**Streptomyces coelicolor SCO5089 (Actinorhodin polyketide synthase acyl carrier protein) [Q02054]**

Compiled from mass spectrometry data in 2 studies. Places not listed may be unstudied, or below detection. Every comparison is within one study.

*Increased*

* Streptomyces coelicolor colonies grown on SFM agar | strain 2H1A vs wild type | quantified only in 2H1A (n=3)
* Streptomyces coelicolor colonies grown on SFM agar | strain 2H1I vs wild type | quantified only in 2H1I (n=3)
* Streptomyces coelicolor colonies grown on SFM agar | strain 8H1B vs wild type | quantified only in 8H1B (n=3)
* Streptomyces coelicolor colonies grown on SFM agar | strain 9H1A vs wild type | quantified only in 9H1A (n=3)
* Streptomyces coelicolor colonies grown on SFM agar | strain 9H1B vs wild type | quantified only in 9H1B (n=3)
* Streptomyces coelicolor A3(2) scbA deletion strains grown on solid 79NG medium | atrA overexpression vs empty vector, both in scbA deletion strain, 27 h | 52-fold (n=3)